BP1738 – UPF0337 protein BP1738, Bordetella pertussis

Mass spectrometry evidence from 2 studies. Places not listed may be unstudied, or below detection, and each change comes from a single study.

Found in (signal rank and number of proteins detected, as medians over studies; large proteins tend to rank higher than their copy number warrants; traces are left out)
- cultured cells	rank 920 of 1700 (2 studies, 400 to 1400)

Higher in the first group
- hfq deletion vs wild type, both in iron-depleted medium, in Bordetella pertussis Tohama I cultured in Steiner-Scholte medium: 4-fold (n=4)
- iron-depleted vs iron-replete medium, hfq mutant, in Bordetella pertussis Tohama I cultured in Steiner-Scholte medium: 4.3-fold (n=4)
- 50 mM MgSO4 modulating conditions vs non-modulating conditions, in wild type, in Bordetella pertussis Tohama I cells grown in Stainer-Scholte medium: 32-fold (n=5)